Whole-cell proteome of the human ABC-1 lung adenocarcinoma cell line [1-255 of 3324]

ABC-1 is an established human lung adenocarcinoma cell line. Whole-cell protein extracts were digested, fractionated and analysed by label-free LC-MS/MS, and proteins were ranked by the number of spectra matched to them.

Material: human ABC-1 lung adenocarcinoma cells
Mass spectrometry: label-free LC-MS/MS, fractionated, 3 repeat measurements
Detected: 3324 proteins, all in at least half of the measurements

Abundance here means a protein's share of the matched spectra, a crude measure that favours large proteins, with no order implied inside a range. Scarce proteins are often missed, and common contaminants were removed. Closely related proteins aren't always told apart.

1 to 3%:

| gene name | description |
| --- | --- |
| ACTB | Actin, cytoplasmic 1 |
| KRT19 | Keratin, type I cytoskeletal 19 |
| KRT7 | Keratin, type II cytoskeletal 7 |
| PLEC | Plectin |

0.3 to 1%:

| symbol | protein |
| --- | --- |
| ACTN4 | Alpha-actinin-4 |
| AHNAK | Neuroblast differentiation-associated protein AHNAK |
| AHNAK2 | Protein AHNAK2 |
| ALDOA | Fructose-bisphosphate aldolase A |
| ANXA1 | Annexin A1 |
| ANXA2 | Annexin A2 |
| CLTC | Clathrin heavy chain 1 |
| DYNC1H1 | Cytoplasmic dynein 1 heavy chain 1 |
| EEF1A1 | Elongation factor 1-alpha 1 |
| EEF2 | Elongation factor 2 |
| ENO1 | Alpha-enolase |
| FLNA | Filamin-A |
| FLNB | Filamin-B |
| GAPDH | Glyceraldehyde-3-phosphate dehydrogenase |
| H2AX | Histone H2AX |
| H4C1 | Histone H4 |
| HNRNPA2B1 | Heterogeneous nuclear ribonucleoproteins A2/B1 |
| HNRNPM | Heterogeneous nuclear ribonucleoprotein M |
| HSP90AB1 | Heat shock protein HSP 90-beta |
| HSPA5 | Endoplasmic reticulum chaperone BiP |
| HSPA8 | Heat shock cognate 71 kDa protein |
| HSPD1 | 60 kDa heat shock protein, mitochondrial |
| IQGAP1 | Ras GTPase-activating-like protein IQGAP1 |
| KRT18 | Keratin, type I cytoskeletal 18 |
| KRT8 | Keratin, type II cytoskeletal 8 |
| LDHB | L-lactate dehydrogenase B chain |
| LGALS3 | Galectin-3 |
| LMNA | Prelamin-A/C |
| MVP | Major vault protein |
| MYH9 | Myosin-9 |
| NUMA1 | Nuclear mitotic apparatus protein 1 |
| P4HB | Protein disulfide-isomerase |
| PGK1 | Phosphoglycerate kinase 1 |
| PKM | Pyruvate kinase PKM |
| SPTAN1 | Spectrin alpha chain, non-erythrocytic 1 |
| SPTBN1 | Spectrin beta chain, non-erythrocytic 1 |
| TUBA1B | Tubulin alpha-1B chain |
| TUBB | Tubulin beta chain |
| YWHAE | 14-3-3 protein epsilon |

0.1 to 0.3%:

| symbol | name |
| --- | --- |
| ACTA1 | Actin, alpha skeletal muscle |
| ACTN1 | Alpha-actinin-1 |
| AGR2 | Anterior gradient protein 2 homolog |
| ARF1 | ADP-ribosylation factor 1 |
| ARHGDIB | Rho GDP-dissociation inhibitor 2 |
| ATIC | Bifunctional purine biosynthesis protein ATIC |
| ATP1A1 | Sodium/potassium-transporting ATPase subunit alpha-1 |
| ATP5F1B | ATP synthase F(1) complex subunit beta, mitochondrial |
| BCAP31 | B-cell receptor-associated protein 31 |
| CALR | Calreticulin |
| CALU | Calumenin |
| CANX | Calnexin |
| CAST | Calpastatin |
| CCT3 | T-complex protein 1 subunit gamma |
| CCT8 | T-complex protein 1 subunit theta |
| CFL1 | Cofilin-1 |
| CKAP4 | Cytoskeleton-associated protein 4 |
| CKAP5 | Cytoskeleton-associated protein 5 |
| COPA | Coatomer subunit alpha |
| CTNNA1 | Catenin alpha-1 |
| CTTN | Src substrate cortactin |
| DSP | Desmoplakin |
| EIF4G1 | Eukaryotic translation initiation factor 4 gamma 1 |
| EPRS1 | Bifunctional glutamate/proline--tRNA ligase |
| ERO1A | ERO1-like protein alpha |
| EVPL | Envoplakin |
| EZR | Ezrin |
| FASN | Fatty acid synthase |
| FBP1 | Fructose-1,6-bisphosphatase 1 |
| GANAB | Neutral alpha-glucosidase AB |
| GFPT1 | Glutamine--fructose-6-phosphate aminotransferase [isomerizing] 1 |
| GOLGB1 | Golgin subfamily B member 1 |
| H1-4 | Histone H1.4 |
| H2BC5 | Histone H2B type 1-D |
| HADHA | Trifunctional enzyme subunit alpha, mitochondrial |
| HNRNPA1 | Heterogeneous nuclear ribonucleoprotein A1 |
| HNRNPC | Heterogeneous nuclear ribonucleoproteins C1/C2 |
| HNRNPK | Heterogeneous nuclear ribonucleoprotein K |
| HNRNPL | Heterogeneous nuclear ribonucleoprotein L |
| HNRNPU | Heterogeneous nuclear ribonucleoprotein U |
| HSP90AA1 | Heat shock protein HSP 90-alpha |
| HSP90B1 | Endoplasmin |
| HSPA1A | Heat shock 70 kDa protein 1A |
| HSPA9 | Stress-70 protein, mitochondrial |
| HSPB1 | Heat shock protein beta-1 |
| HUWE1 | E3 ubiquitin-protein ligase HUWE1 |
| HYOU1 | Hypoxia up-regulated protein 1 |
| ILF3 | Interleukin enhancer-binding factor 3 |
| KHSRP | Far upstream element-binding protein 2 |
| KPNB1 | Importin subunit beta-1 |
| KTN1 | Kinectin |
| LCP1 | Plastin-2 |
| LDHA | L-lactate dehydrogenase A chain |
| LMNB1 | Lamin-B1 |
| LMNB2 | Lamin-B2 |
| LMO7 | LIM domain only protein 7 |
| LRPPRC | Leucine-rich PPR motif-containing protein, mitochondrial |
| MACF1 | Microtubule-actin cross-linking factor 1, isoforms 1/2/3/4/5 |
| MAP4 | Microtubule-associated protein 4 |
| MDH2 | Malate dehydrogenase, mitochondrial |
| MTHFD1 | C-1-tetrahydrofolate synthase, cytoplasmic |
| MYH14 | Myosin-14 |
| MYOF | Myoferlin |
| NAMPT | Nicotinamide phosphoribosyltransferase |
| NCL | Nucleolin |
| NONO | Non-POU domain-containing octamer-binding protein |
| NPEPPS | Puromycin-sensitive aminopeptidase |
| NPM1 | Nucleophosmin |
| NSF | Vesicle-fusing ATPase |
| PABPC1 | Polyadenylate-binding protein 1 |
| PDIA3 | Protein disulfide-isomerase A3 |
| PDIA4 | Protein disulfide-isomerase A4 |
| PFN1 | Profilin-1 |
| PLS3 | Plastin-3 |
| PPA1 | Inorganic pyrophosphatase |
| PPL | Periplakin |
| PRDX1 | Peroxiredoxin-1 |
| PRKCSH | Glucosidase 2 subunit beta |
| PRKDC | DNA-dependent protein kinase catalytic subunit |
| QARS1 | Glutamine--tRNA ligase |
| RAB1A | Ras-related protein Rab-1A |
| RPN1 | Dolichyl-diphosphooligosaccharide--protein glycosyltransferase subunit 1 |
| RPS3 | Small ribosomal subunit protein uS3 |
| RPS3A | Small ribosomal subunit protein eS1 |
| RPSA | Small ribosomal subunit protein uS2 |
| RRBP1 | Ribosome-binding protein 1 |
| SARG | Specifically androgen-regulated gene protein |
| SCEL | Sciellin |
| SEPTIN9 | Septin-9 |
| SERPINH1 | Serpin H1 |
| SFPQ | Splicing factor, proline- and glutamine-rich |
| SLC25A5 | ADP/ATP translocase 2 |
| SLC2A1 | Solute carrier family 2, facilitated glucose transporter member 1 |
| SNRNP200 | U5 small nuclear ribonucleoprotein 200 kDa helicase |
| SRRM2 | Serine/arginine repetitive matrix protein 2 |
| SRSF1 | Serine/arginine-rich splicing factor 1 |
| STIP1 | Stress-induced-phosphoprotein 1 |
| STOM | Stomatin |
| SYNCRIP | Heterogeneous nuclear ribonucleoprotein Q |
| TAGLN2 | Transgelin-2 |
| TJP1 | Tight junction protein 1 |
| TKT | Transketolase |
| TLN1 | Talin-1 |
| TPI1 | Triosephosphate isomerase |
| TPM4 | Tropomyosin alpha-4 chain |
| TPR | Nucleoprotein TPR |
| TRIM28 | Transcription intermediary factor 1-beta |
| TUBB4B | Tubulin beta-4B chain |
| UBA1 | Ubiquitin-like modifier-activating enzyme 1 |
| UBA52 | Ubiquitin-ribosomal protein eL40 fusion protein |
| VCL | Vinculin |
| VCP | Transitional endoplasmic reticulum ATPase |
| XRCC6 | X-ray repair cross-complementing protein 6 |
| YARS1 | Tyrosine--tRNA ligase, cytoplasmic |
| YWHAZ | 14-3-3 protein zeta/delta |

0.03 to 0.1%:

| gene | protein name |
| --- | --- |
| AARS1 | Alanine--tRNA ligase, cytoplasmic |
| ACO1 | Cytoplasmic aconitate hydratase |
| ACO2 | Aconitate hydratase, mitochondrial |
| AFDN | Afadin |
| AHCY | Adenosylhomocysteinase |
| ALDH18A1 | Delta-1-pyrroline-5-carboxylate synthase |
| ALDH1A3 | Retinaldehyde dehydrogenase 3 |
| ALPP | Alkaline phosphatase, placental type |
| ANXA3 | Annexin A3 |
| ANXA4 | Annexin A4 |
| ANXA5 | Annexin A5 |
| ATP2A2 | Sarcoplasmic/endoplasmic reticulum calcium ATPase 2 |
| ATP5F1A | ATP synthase F(1) complex subunit alpha, mitochondrial |
| CAPZB | F-actin-capping protein subunit beta |
| CBR1 | Carbonyl reductase [NADPH] 1 |
| CCT4 | T-complex protein 1 subunit delta |
| CCT7 | T-complex protein 1 subunit eta |
| CLIC1 | Chloride intracellular channel protein 1 |
| COPB2 | Coatomer subunit beta' |
| COPG1 | Coatomer subunit gamma-1 |
| CTNND1 | Catenin delta-1 |
| CTSD | Cathepsin D |
| DDX17 | Probable ATP-dependent RNA helicase DDX17 |
| DDX39B | Spliceosome RNA helicase DDX39B |
| DDX3X | ATP-dependent RNA helicase DDX3X |
| DDX5 | Probable ATP-dependent RNA helicase DDX5 |
| DHX9 | ATP-dependent RNA helicase A |
| DLAT | Dihydrolipoyllysine-residue acetyltransferase component of pyruvate dehydrogenase complex, mitochondrial |
| DLD | Dihydrolipoyl dehydrogenase, mitochondrial |
| EEF1D | Elongation factor 1-delta |
| FUBP1 | Far upstream element-binding protein 1 |
| GARS1 | Glycine--tRNA ligase |
| GCN1 | Stalled ribosome sensor GCN1 |
| GLS | Glutaminase kidney isoform, mitochondrial |
| GLUD1 | Glutamate dehydrogenase 1, mitochondrial |
| GOLGA4 | Golgin subfamily A member 4 |
| GPD2 | Glycerol-3-phosphate dehydrogenase, mitochondrial |
| HDLBP | Vigilin |
| HIBADH | 3-hydroxyisobutyrate dehydrogenase, mitochondrial |
| HM13 | Signal peptide peptidase |
| HNRNPA3 | Heterogeneous nuclear ribonucleoprotein A3 |
| HSPA4 | Heat shock 70 kDa protein 4 |
| IDH1 | Isocitrate dehydrogenase [NADP] cytoplasmic |
| IMMT | MICOS complex subunit MIC60 |
| JUP | Junction plakoglobin |
| KARS1 | Lysine--tRNA ligase |
| LASP1 | LIM and SH3 domain protein 1 |
| LTA4H | Leukotriene A-4 hydrolase |
| MATR3 | Matrin-3 |
| MCM7 | DNA replication licensing factor MCM7 |
| MSN | Moesin |
| NASP | Nuclear autoantigenic sperm protein |
| NIBAN2 | Protein Niban 2 |
| OAT | Ornithine aminotransferase, mitochondrial |
| PARK7 | Parkinson disease protein 7 |
| PARP4 | Protein mono-ADP-ribosyltransferase PARP4 |
| PDIA6 | Protein disulfide-isomerase A6 |
| PPIB | Peptidyl-prolyl cis-trans isomerase B |
| PRDX2 | Peroxiredoxin-2 |
| PRDX6 | Peroxiredoxin-6 |
| PRRC2C | Protein PRRC2C |
| PSME1 | Proteasome activator complex subunit 1 |
| PTBP1 | Polypyrimidine tract-binding protein 1 |
| PYCR1 | Pyrroline-5-carboxylate reductase 1, mitochondrial |
| RAB11B | Ras-related protein Rab-11B |
| RAB7A | Ras-related protein Rab-7a |
| RAN | GTP-binding nuclear protein Ran |
| RARS1 | Arginine--tRNA ligase, cytoplasmic |
| RPL7A | Large ribosomal subunit protein eL8 |
| RPS2 | Small ribosomal subunit protein uS5 |
| RPS4X | Small ribosomal subunit protein eS4, X isoform |
| RPS9 | Small ribosomal subunit protein uS4 |
| RTCB | RNA-splicing ligase RtcB homolog |
| RTN4 | Reticulon-4 |
| SEC16A | Protein transport protein Sec16A |
| SEC22B | Vesicle-trafficking protein SEC22b |
| SF3A1 | Splicing factor 3A subunit 1 |
| SFN | 14-3-3 protein sigma |
| SLC3A2 | Amino acid transporter heavy chain SLC3A2 |
| SND1 | Staphylococcal nuclease domain-containing protein 1 |
| SRI | Sorcin |
| SRSF7 | Serine/arginine-rich splicing factor 7 |
| SYNE2 | Nesprin-2 |
| SYNGR2 | Synaptogyrin-2 |
| TARS1 | Threonine--tRNA ligase 1, cytoplasmic |
| TCOF1 | Treacle protein |
| TCP1 | T-complex protein 1 subunit alpha |
| TECR | Very-long-chain enoyl-CoA reductase |
| TPD52L2 | Tumor protein D54 |
| TRAP1 | Heat shock protein 75 kDa, mitochondrial |
| TUFM | Elongation factor Tu, mitochondrial |
| UTRN | Utrophin |
| VDAC1 | Non-selective voltage-gated ion channel VDAC1 |
| XRCC5 | X-ray repair cross-complementing protein 5 |
| YWHAB | 14-3-3 protein beta/alpha |
| YWHAG | 14-3-3 protein gamma |
| YWHAQ | 14-3-3 protein theta |

The simple-epithelial keratins KRT19, KRT7, KRT8 and KRT18 rank near the top, as expected for an adenocarcinoma of glandular origin, alongside cytoskeletal linkers such as plectin, filamins and spectrins. Because spectrum counts favour long proteins, large ones such as plectin and AHNAK may rank higher than their molar abundance.